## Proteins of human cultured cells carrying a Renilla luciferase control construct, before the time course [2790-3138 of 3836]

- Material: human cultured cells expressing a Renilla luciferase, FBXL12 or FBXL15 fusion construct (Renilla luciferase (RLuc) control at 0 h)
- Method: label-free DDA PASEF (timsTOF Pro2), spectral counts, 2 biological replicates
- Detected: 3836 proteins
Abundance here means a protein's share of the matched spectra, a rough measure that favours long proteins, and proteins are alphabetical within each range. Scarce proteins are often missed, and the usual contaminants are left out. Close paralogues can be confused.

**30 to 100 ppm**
- AAGAB, Alpha- and gamma-adaptin-binding protein p34 [Q6PD74]
- ABCB7, Iron-sulfur clusters transporter ABCB7, mitochondrial [O75027]
- ABHD5, 1-acylglycerol-3-phosphate O-acyltransferase ABHD5 [Q8WTS1]
- ABRAXAS2, BRISC complex subunit Abraxas 2 [Q15018]
- ABT1, Activator of basal transcription 1 [Q9ULW3]
- ACYP1, Acylphosphatase-1 [P07311]
- AGPAT1, 1-acyl-sn-glycerol-3-phosphate acyltransferase alpha [Q99943]
- AGTRAP, Type-1 angiotensin II receptor-associated protein [Q6RW13]
- AIDA, Axin interactor, dorsalization-associated protein [Q96BJ3]
- AKR1C2, Aldo-keto reductase family 1 member C2 [P52895]
- ANAPC5, Anaphase-promoting complex subunit 5 [Q9UJX4]
- ANKFY1, Rabankyrin-5 [Q9P2R3]
- ANKLE2, Ankyrin repeat and LEM domain-containing protein 2 [Q86XL3]
- APMAP, Adipocyte plasma membrane-associated protein [Q9HDC9]
- APOO, MICOS complex subunit MIC26 [Q9BUR5]
- ARHGAP6, Rho GTPase-activating protein 6 [O43182]
- ARHGEF7, Rho guanine nucleotide exchange factor 7 [Q14155]
- ARID2, AT-rich interactive domain-containing protein 2 [Q68CP9]
- ARL2, ADP-ribosylation factor-like protein 2 [P36404]
- ARL6IP1, ADP-ribosylation factor-like protein 6-interacting protein 1 [Q15041]
- ARL8A, ADP-ribosylation factor-like protein 8A [Q96BM9]
- ASF1A, Histone chaperone ASF1A [Q9Y294]
- ASL, Argininosuccinate lyase [P04424]
- ASMTL, Probable bifunctional dTTP/UTP pyrophosphatase/methyltransferase protein [O95671]
- ATAD1, Outer mitochondrial transmembrane helix translocase [Q8NBU5]
- ATF7IP, Activating transcription factor 7-interacting protein 1 [Q6VMQ6]
- ATG5, Autophagy protein 5 [Q9H1Y0]
- ATP5F1E/ATP5F1EP2, ATP synthase F(1) complex subunit epsilon, mitochondrial [P56381]
- ATP6V0D1, V-type proton ATPase subunit d 1 [P61421]
- BABAM1, BRISC and BRCA1-A complex member 1 [Q9NWV8]
- BABAM2, BRISC and BRCA1-A complex member 2 [Q9NXR7]
- BET1, BET1 homolog [O15155]
- BLM, RecQ-like DNA helicase BLM [P54132]
- BMI1, Polycomb complex protein BMI-1 [P35226]
- BPIFB1, BPI fold-containing family B member 1 [Q8TDL5]
- BRCC3, Lys-63-specific deubiquitinase BRCC36 [P46736]
- C1orf52, UPF0690 protein C1orf52 [Q8N6N3]
- CA1, Carbonic anhydrase 1 [P00915]
- CANT1, Soluble calcium-activated nucleotidase 1 [Q8WVQ1]
- CASP2, Caspase-2 [P42575]
- CCDC51, Mitochondrial potassium channel [Q96ER9]
- CCS, Copper chaperone for superoxide dismutase [O14618]
- CD63, CD63 antigen [P08962]
- CDCA5, Sororin [Q96FF9]
- CDK5RAP1, Mitochondrial tRNA methylthiotransferase CDK5RAP1 [Q96SZ6]
- CDK7, Cyclin-dependent kinase 7 [P50613]
- CENPH, Centromere protein H [Q9H3R5]
- CEP85, Centrosomal protein of 85 kDa [Q6P2H3]
- CHAMP1, Chromosome alignment-maintaining phosphoprotein 1 [Q96JM3]
- CHEK1, Serine/threonine-protein kinase Chk1 [O14757]
- CHML, Rab proteins geranylgeranyltransferase component A 2 [P26374]
- CLPP, ATP-dependent Clp protease proteolytic subunit, mitochondrial [Q16740]
- CLTA, Clathrin light chain A [P09496]
- CNOT11, CCR4-NOT transcription complex subunit 11 [Q9UKZ1]
- CNOT7, CCR4-NOT transcription complex subunit 7 [Q9UIV1]
- COG7, Conserved oligomeric Golgi complex subunit 7 [P83436]
- COPS7A, COP9 signalosome complex subunit 7a [Q9UBW8]
- COX5B, Cytochrome c oxidase subunit 5B, mitochondrial [P10606]
- CRTAP, Cartilage-associated protein [O75718]
- CT45A10, Cancer/testis antigen family 45 member A10 [P0DMU9]
- CUTA, Protein CutA [O60888]
- CUX1, Homeobox protein cut-like 1 [P39880]
- CYB5R1, NADH-cytochrome b5 reductase 1 [Q9UHQ9]
- DBR1, Lariat debranching enzyme [Q9UK59]
- DBT, Lipoamide acyltransferase component of branched-chain alpha-keto acid dehydrogenase complex, mitochondrial [P11182]
- DCP1A, mRNA-decapping enzyme 1A [Q9NPI6]
- DCTN4, Dynactin subunit 4 [Q9UJW0]
- DDX49, Probable ATP-dependent RNA helicase DDX49 [Q9Y6V7]
- DDX55, ATP-dependent RNA helicase DDX55 [Q8NHQ9]
- DGAT1, Diacylglycerol O-acyltransferase 1 [O75907]
- DHRS1, Dehydrogenase/reductase SDR family member 1 [Q96LJ7]
- DHRS11, Dehydrogenase/reductase SDR family member 11 [Q6UWP2]
- DIDO1, Death-inducer obliterator 1 [Q9BTC0]
- DR1, Protein Dr1 [Q01658]
- DUSP23, Dual specificity protein phosphatase 23 [Q9BVJ7]
- DUSP3, Dual specificity protein phosphatase 3 [P51452]
- EBP, 3-beta-hydroxysteroid-Delta(8),Delta(7)-isomerase [Q15125]
- ECD, Protein ecdysoneless homolog [O95905]
- ECHDC1, Ethylmalonyl-CoA decarboxylase [Q9NTX5]
- EEA1, Early endosome antigen 1 [Q15075]
- EEF2K, Eukaryotic elongation factor 2 kinase [O00418]
- ELOA, Elongin-A [Q14241]
- EMC4, ER membrane protein complex subunit 4 [Q5J8M3]
- EP400, E1A-binding protein p400 [Q96L91]
- EPCAM, Epithelial cell adhesion molecule [P16422]
- EPN1, Epsin-1 [Q9Y6I3]
- ERAL1, GTPase Era, mitochondrial [O75616]
- ERI1, 3'-5' exoribonuclease 1 [Q8IV48]
- ERI3, ERI1 exoribonuclease 3 [O43414]
- ETHE1, Persulfide dioxygenase ETHE1, mitochondrial [O95571]
- ETNK1, Ethanolamine kinase 1 [Q9HBU6]
- EXOC2, Exocyst complex component 2 [Q96KP1]
- FAM83A, Protein FAM83A [Q86UY5]
- FARS2, Phenylalanine--tRNA ligase, mitochondrial [O95363]
- FASTKD5, FAST kinase domain-containing protein 5, mitochondrial [Q7L8L6]
- FBXL18, F-box/LRR-repeat protein 18 [Q96ME1]
- FCF1, rRNA-processing protein FCF1 homolog [Q9Y324]
- FHL2, Four and a half LIM domains protein 2 [Q14192]
- FN1, Fibronectin [P02751]
- FOXRED1, FAD-dependent oxidoreductase domain-containing protein 1 [Q96CU9]
- GCHFR, GTP cyclohydrolase 1 feedback regulatory protein [P30047]
- GFER, FAD-linked sulfhydryl oxidase ALR [P55789]
- GGPS1, Geranylgeranyl pyrophosphate synthase [O95749]
- GIPC1, PDZ domain-containing protein GIPC1 [O14908]
- GMFG, Glia maturation factor gamma [O60234]
- GNB4, Guanine nucleotide-binding protein subunit beta-4 [Q9HAV0]
- GNL3L, Guanine nucleotide-binding protein-like 3-like protein [Q9NVN8]
- GPAA1, GPI-anchor transamidase component GPAA1 [O43292]
- GPN1, GPN-loop GTPase 1 [Q9HCN4]
- GRAP2, GRB2-related adapter protein 2 [O75791]
- GTF2H4, General transcription factor IIH subunit 4 [Q92759]
- GTF3C2, General transcription factor 3C polypeptide 2 [Q8WUA4]
- GTF3C3, General transcription factor 3C polypeptide 3 [Q9Y5Q9]
- GYG1, Glycogenin-1 [P46976]
- GYS1, Glycogen [starch] synthase, muscle [P13807]
- H2AC21, Histone H2A type 2-B [Q8IUE6]
- H2BC5, Histone H2B type 1-D [P58876]
- HAPLN1, Hyaluronan and proteoglycan link protein 1 [P10915]
- HAUS4, HAUS augmin-like complex subunit 4 [Q9H6D7]
- HAUS5, HAUS augmin-like complex subunit 5 [O94927]
- HAX1, HCLS1-associated protein X-1 [O00165]
- HBQ1, Hemoglobin subunit theta-1 [P09105]
- HDHD5, Haloacid dehalogenase-like hydrolase domain-containing 5 [Q9BXW7]
- HERC2, E3 ubiquitin-protein ligase HERC2 [O95714]
- HERC4, Probable E3 ubiquitin-protein ligase HERC4 [Q5GLZ8]
- HINT2, Adenosine 5'-monophosphoramidase HINT2 [Q9BX68]
- HMCES, Abasic site processing protein HMCES [Q96FZ2]
- HMG20A, High mobility group protein 20A [Q9NP66]
- HMGCL, Hydroxymethylglutaryl-CoA lyase, mitochondrial [P35914]
- HSDL1, Inactive hydroxysteroid dehydrogenase-like protein 1 [Q3SXM5]
- HYPK, Huntingtin-interacting protein K [Q9NX55]
- INTS7, Integrator complex subunit 7 [Q9NVH2]
- IRAK4, Interleukin-1 receptor-associated kinase 4 [Q9NWZ3]
- ISCU, Iron-sulfur cluster assembly enzyme ISCU [Q9H1K1]
- ITCH, E3 ubiquitin-protein ligase Itchy homolog [Q96J02]
- IVNS1ABP, Influenza virus NS1A-binding protein [Q9Y6Y0]
- KIAA1143, Uncharacterized protein KIAA1143 [Q96AT1]
- KIF20A, Kinesin-like protein KIF20A [O95235]
- KTI12, Protein KTI12 homolog [Q96EK9]
- L2HGDH, L-2-hydroxyglutarate dehydrogenase, mitochondrial [Q9H9P8]
- LAMP1, Lysosome-associated membrane glycoprotein 1 [P11279]
- LANCL2, LanC-like protein 2 [Q9NS86]
- LDAH, Lipid droplet-associated hydrolase [Q9H6V9]
- LEMD2, LEM domain-containing protein 2 [Q8NC56]
- LENG8, Leukocyte receptor cluster member 8 [Q96PV6]
- LEO1, RNA polymerase-associated protein LEO1 [Q8WVC0]
- LGALS8, Galectin-8 [O00214]
- LRPAP1, Alpha-2-macroglobulin receptor-associated protein [P30533]
- LSM6, U6 snRNA-associated Sm-like protein LSm6 [P62312]
- MAGEA3, Melanoma-associated antigen 3 [P43357]
- MAP1LC3B2/MAP1LC3B, Microtubule-associated protein 1 light chain 3 beta 2 [A6NCE7]
- MAP3K4, Mitogen-activated protein kinase kinase kinase 4 [Q9Y6R4]
- MAP3K7, Mitogen-activated protein kinase kinase kinase 7 [O43318]
- MAPKAPK2, MAP kinase-activated protein kinase 2 [P49137]
- MAPRE3, Microtubule-associated protein RP/EB family member 3 [Q9UPY8]
- MARCHF5, E3 ubiquitin-protein ligase MARCHF5 [Q9NX47]
- MARCKSL1, MARCKS-related protein [P49006]
- MARK3, MAP/microtubule affinity-regulating kinase 3 [P27448]
- MCAM, Cell surface glycoprotein MUC18 [P43121]
- MCCC1, Methylcrotonoyl-CoA carboxylase subunit alpha, mitochondrial [Q96RQ3]
- MCM10, Protein MCM10 homolog [Q7L590]
- ME1, NADP-dependent malic enzyme [P48163]
- MECR, Enoyl-[acyl-carrier-protein] reductase, mitochondrial [Q9BV79]
- MED23, Mediator of RNA polymerase II transcription subunit 23 [Q9ULK4]
- MGME1, Mitochondrial genome maintenance exonuclease 1 [Q9BQP7]
- MGST1, Microsomal glutathione S-transferase 1 [P10620]
- MICOS10, MICOS complex subunit MIC10 [Q5TGZ0]
- MINPP1, Multiple inositol polyphosphate phosphatase 1 [Q9UNW1]
- MLF2, Myeloid leukemia factor 2 [Q15773]
- MLST8, Target of rapamycin complex subunit LST8 [Q9BVC4]
- MMGT1, ER membrane protein complex subunit 5 [Q8N4V1]
- MMTAG2, Multiple myeloma tumor-associated protein 2 [Q9BU76]
- MNAT1, CDK-activating kinase assembly factor MAT1 [P51948]
- MON2, Protein MON2 homolog [Q7Z3U7]
- MORC3, MORC family CW-type zinc finger protein 3 [Q14149]
- MRPL11, Large ribosomal subunit protein uL11m [Q9Y3B7]
- MRPL40, Large ribosomal subunit protein mL40 [Q9NQ50]
- MRPL49, Large ribosomal subunit protein mL49 [Q13405]
- MRPL55, Large ribosomal subunit protein mL55 [Q7Z7F7]
- MRPS10, Small ribosomal subunit protein uS10m [P82664]
- MRPS11, Small ribosomal subunit protein uS11m [P82912]
- MRPS17, Small ribosomal subunit protein uS17m [Q9Y2R5]
- MSI2, RNA-binding protein Musashi homolog 2 [Q96DH6]
- MSMO1, Methylsterol monooxygenase 1 [Q15800]
- MTCH1, Mitochondrial carrier homolog 1 [Q9NZJ7]
- MTFR1L, Mitochondrial fission regulator 1-like [Q9H019]
- MTPAP, Poly(A) RNA polymerase, mitochondrial [Q9NVV4]
- MYO1C, Unconventional myosin-Ic [O00159]
- NAA40, N-alpha-acetyltransferase 40 [Q86UY6]
- NADK2, NAD kinase 2, mitochondrial [Q4G0N4]
- NCAPD3, Condensin-2 complex subunit D3 [P42695]
- NCBP2, Nuclear cap-binding protein subunit 2 [P52298]
- NCBP3, Nuclear cap-binding protein subunit 3 [Q53F19]
- NDRG2, Protein NDRG2 [Q9UN36]
- NDUFA12, NADH dehydrogenase [ubiquinone] 1 alpha subcomplex subunit 12 [Q9UI09]
- NDUFA2, NADH dehydrogenase [ubiquinone] 1 alpha subcomplex subunit 2 [O43678]
- NDUFV2, NADH dehydrogenase [ubiquinone] flavoprotein 2, mitochondrial [P19404]
- NFKB1, Nuclear factor NF-kappa-B p105 subunit [P19838]
- NFU1, NFU1 iron-sulfur cluster scaffold homolog, mitochondrial [Q9UMS0]
- NGDN, Neuroguidin [Q8NEJ9]
- NIPBL, Nipped-B-like protein [Q6KC79]
- NISCH, Nischarin [Q9Y2I1]
- NIT1, Deaminated glutathione amidase [Q86X76]
- NOL8, Nucleolar protein 8 [Q76FK4]
- NOP53, Ribosome biogenesis protein NOP53 [Q9NZM5]
- NR3C1, Glucocorticoid receptor [P04150]
- NSMCE3, Non-structural maintenance of chromosomes element 3 homolog [Q96MG7]
- NSUN4, 5-cytosine rRNA methyltransferase NSUN4 [Q96CB9]
- NUDCD3, NudC domain-containing protein 3 [Q8IVD9]
- NUDT1, Oxidized purine nucleoside triphosphate hydrolase [P36639]
- NUF2, Kinetochore protein Nuf2 [Q9BZD4]
- OIP5, Protein Mis18-beta [O43482]
- OSTF1, Osteoclast-stimulating factor 1 [Q92882]
- P4HA2, Prolyl 4-hydroxylase subunit alpha-2 [O15460]
- PACSIN2, Protein kinase C and casein kinase substrate in neurons protein 2 [Q9UNF0]
- PARL, Presenilin-associated rhomboid-like protein, mitochondrial [Q9H300]
- PARP12, Protein mono-ADP-ribosyltransferase PARP12 [Q9H0J9]
- PAXBP1, PAX3- and PAX7-binding protein 1 [Q9Y5B6]
- PAXX, Protein PAXX [Q9BUH6]
- PBRM1, Protein polybromo-1 [Q86U86]
- PCID2, PCI domain-containing protein 2 [Q5JVF3]
- PDF, Peptide deformylase, mitochondrial [Q9HBH1]
- PDHX, Pyruvate dehydrogenase protein X component, mitochondrial [O00330]
- PHIP, PH-interacting protein [Q8WWQ0]
- PIGT, GPI-anchor transamidase component PIGT [Q969N2]
- PIK3C3, Phosphatidylinositol 3-kinase catalytic subunit type 3 [Q8NEB9]
- PIK3CB, Phosphatidylinositol 4,5-bisphosphate 3-kinase catalytic subunit beta isoform [P42338]
- PINX1, PIN2/TERF1-interacting telomerase inhibitor 1 [Q96BK5]
- PITPNA, Phosphatidylinositol transfer protein alpha isoform [Q00169]
- PLCD1, 1-phosphatidylinositol 4,5-bisphosphate phosphodiesterase delta-1 [P51178]
- PLD3, 5'-3' exonuclease PLD3 [Q8IV08]
- PLP2, Proteolipid protein 2 [Q04941]
- PLS1, Plastin-1 [Q14651]
- PLSCR1, Phospholipid scramblase 1 [O15162]
- POLA2, DNA polymerase alpha subunit B [Q14181]
- POLR1B, DNA-directed RNA polymerase I subunit RPA2 [Q9H9Y6]
- POLR2G, DNA-directed RNA polymerase II subunit RPB7 [P62487]
- POLR2K, DNA-directed RNA polymerases I, II, and III subunit RPABC4 [P53803]
- POLR2M, DNA-directed RNA polymerase II subunit GRINL1A [P0CAP2]
- POLR3C, DNA-directed RNA polymerase III subunit RPC3 [Q9BUI4]
- PPFIA1, Liprin-alpha-1 [Q13136]
- PPIE, Peptidyl-prolyl cis-trans isomerase E [Q9UNP9]
- PPM1B, Protein phosphatase 1B [O75688]
- PPP1R2, Protein phosphatase inhibitor 2 [P41236]
- PRCC, Proline-rich protein PRCC [Q92733]
- PRKAG1, 5'-AMP-activated protein kinase subunit gamma-1 [P54619]
- PRUNE1, Exopolyphosphatase PRUNE1 [Q86TP1]
- PSMG4, Proteasome assembly chaperone 4 [Q5JS54]
- PSTPIP2, Proline-serine-threonine phosphatase-interacting protein 2 [Q9H939]
- PTGR2, Prostaglandin reductase 2 [Q8N8N7]
- PTPN2, Tyrosine-protein phosphatase non-receptor type 2 [P17706]
- PTTG1IP, Pituitary tumor-transforming gene 1 protein-interacting protein [P53801]
- QTRT1, Queuine tRNA-ribosyltransferase catalytic subunit 1 [Q9BXR0]
- RAB31, Ras-related protein Rab-31 [Q13636]
- RAB4A, Ras-related protein Rab-4A [P20338]
- RABL3, Rab-like protein 3 [Q5HYI8]
- RAD18, E3 ubiquitin-protein ligase RAD18 [Q9NS91]
- RAD23A, UV excision repair protein RAD23 homolog A [P54725]
- RAP1A, Ras-related protein Rap-1A [P62834]
- RB1, Retinoblastoma-associated protein [P06400]
- RCSD1, CapZ-interacting protein [Q6JBY9]
- REPS1, RalBP1-associated Eps domain-containing protein 1 [Q96D71]
- RER1, Protein RER1 [O15258]
- RIDA, 2-iminobutanoate/2-iminopropanoate deaminase [P52758]
- RINT1, RAD50-interacting protein 1 [Q6NUQ1]
- RNF113A, E3 ubiquitin-protein ligase RNF113A [O15541]
- RNF126, E3 ubiquitin-protein ligase RNF126 [Q9BV68]
- RPL26L1, Ribosomal protein uL24-like [Q9UNX3]
- RPL39/RPL39P5, Large ribosomal subunit protein eL39 [P62891]
- RPP30, Ribonuclease P protein subunit p30 [P78346]
- RRAGC, Ras-related GTP-binding protein C [Q9HB90]
- RTF1, RNA polymerase-associated protein RTF1 homolog [Q92541]
- RTN3, Reticulon-3 [O95197]
- SCAF1, Splicing factor, arginine/serine-rich 19 [Q9H7N4]
- SCAF11, Protein SCAF11 [Q99590]
- SCFD2, Sec1 family domain-containing protein 2 [Q8WU76]
- SDSL, Serine dehydratase-like [Q96GA7]
- SF3B5, Splicing factor 3B subunit 5 [Q9BWJ5]
- SH3GLB2, Endophilin-B2 [Q9NR46]
- SHPK, Sedoheptulokinase [Q9UHJ6]
- SLC25A19, Mitochondrial thiamine pyrophosphate carrier [Q9HC21]
- SLC25A32, Solute carrier family 25 member 32 [Q9H2D1]
- SLC27A4, Long-chain fatty acid transport protein 4 [Q6P1M0]
- SLC30A1, Proton-coupled zinc antiporter SLC30A1 [Q9Y6M5]
- SLC38A5, Sodium-coupled neutral amino acid transporter 5 [Q8WUX1]
- SLC39A7, Zinc transporter SLC39A7 [Q92504]
- SLC43A3, Equilibrative nucleobase transporter 1 [Q8NBI5]
- SLX9, Ribosome biogenesis protein SLX9 homolog [Q9NSI2]
- SPC25, Kinetochore protein Spc25 [Q9HBM1]
- SPCS3, Signal peptidase complex subunit 3 [P61009]
- SPNS1, Protein spinster homolog 1 [Q9H2V7]
- SRI, Sorcin [P30626]
- STAT6, Signal transducer and activator of transcription 6 [P42226]
- STING1, Stimulator of interferon genes protein [Q86WV6]
- STX18, Syntaxin-18 [Q9P2W9]
- STX4, Syntaxin-4 [Q12846]
- STX5, Syntaxin-5 [Q13190]
- STX7, Syntaxin-7 [O15400]
- SULT1A3/SULT1A4, Sulfotransferase 1A3 [P0DMM9]
- SUN2, SUN domain-containing protein 2 [Q9UH99]
- TAMM41, Phosphatidate cytidylyltransferase, mitochondrial [Q96BW9]
- TARS2, Threonine--tRNA ligase, mitochondrial [Q9BW92]
- TENT4B, Terminal nucleotidyltransferase 4B [Q8NDF8]
- TERF2, Telomeric repeat-binding factor 2 [Q15554]
- TMA16, Translation machinery-associated protein 16 [Q96EY4]
- TMEM87A, Transmembrane protein 87A [Q8NBN3]
- TMEM9, Proton-transporting V-type ATPase complex assembly regulator TMEM9 [Q9P0T7]
- TMEM97, Sigma intracellular receptor 2 [Q5BJF2]
- TMT1A, Thiol S-methyltransferase TMT1A [Q9H8H3]
- TNPO2, Transportin-2 [O14787]
- TOR1AIP2, Torsin-1A-interacting protein 2 [Q8NFQ8]
- TRIM24, Transcription intermediary factor 1-alpha [O15164]
- TRMT61A, tRNA (adenine(58)-N(1))-methyltransferase catalytic subunit TRMT61A [Q96FX7]
- TRPV2, Transient receptor potential cation channel subfamily V member 2 [Q9Y5S1]
- TSC22D4, TSC22 domain family protein 4 [Q9Y3Q8]
- TTF2, Transcription termination factor 2 [Q9UNY4]
- TUBB3, Tubulin beta-3 chain [Q13509]
- TUBB8, Tubulin beta-8 chain [Q3ZCM7]
- UBA52, Ubiquitin-ribosomal protein eL40 fusion protein [P62987]
- UBE2E1, Ubiquitin-conjugating enzyme E2 E1 [P51965]
- UBE2T, Ubiquitin-conjugating enzyme E2 T [Q9NPD8]
- UBE2Z, Ubiquitin-conjugating enzyme E2 Z [Q9H832]
- UBR1, E3 ubiquitin-protein ligase UBR1 [Q8IWV7]
- UBXN6, UBX domain-containing protein 6 [Q9BZV1]
- UQCC2, Ubiquinol-cytochrome c reductase complex assembly factor 2 [Q9BRT2]
- USP11, Ubiquitin carboxyl-terminal hydrolase 11 [P51784]
- USP16, Ubiquitin carboxyl-terminal hydrolase 16 [Q9Y5T5]
- USP22, Ubiquitin carboxyl-terminal hydrolase 22 [Q9UPT9]
- USP3, Ubiquitin carboxyl-terminal hydrolase 3 [Q9Y6I4]
- UTP11, Probable U3 small nucleolar RNA-associated protein 11 [Q9Y3A2]
- VAMP3, Vesicle-associated membrane protein 3 [Q15836]
- VAMP8, Vesicle-associated membrane protein 8 [Q9BV40]
- VCPIP1, Deubiquitinating protein VCPIP1 [Q96JH7]
- VMA22, Vacuolar ATPase assembly protein VMA22 [Q96NT0]
- VPS33B, Vacuolar protein sorting-associated protein 33B [Q9H267]
- VPS36, Vacuolar protein-sorting-associated protein 36 [Q86VN1]
- VPS39, Vam6/Vps39-like protein [Q96JC1]
- VPS45, Vacuolar protein sorting-associated protein 45 [Q9NRW7]
- VRK2, Serine/threonine-protein kinase VRK2 [Q86Y07]
- WBP2, WW domain-binding protein 2 [Q969T9]
- WDFY1, WD repeat and FYVE domain-containing protein 1 [Q8IWB7]
- WDR48, WD repeat-containing protein 48 [Q8TAF3]
- WDR59, GATOR2 complex protein WDR59 [Q6PJI9]
- WIPI2, WD repeat domain phosphoinositide-interacting protein 2 [Q9Y4P8]
- XPC, DNA repair protein complementing XP-C cells [Q01831]
- ZMYM3, Zinc finger MYM-type protein 3 [Q14202]
- ZMYM4, Zinc finger MYM-type protein 4 [Q5VZL5]
- ZNF385A, Zinc finger protein 385A [Q96PM9]

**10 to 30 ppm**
- EHBP1, EH domain-binding protein 1 [Q8NDI1]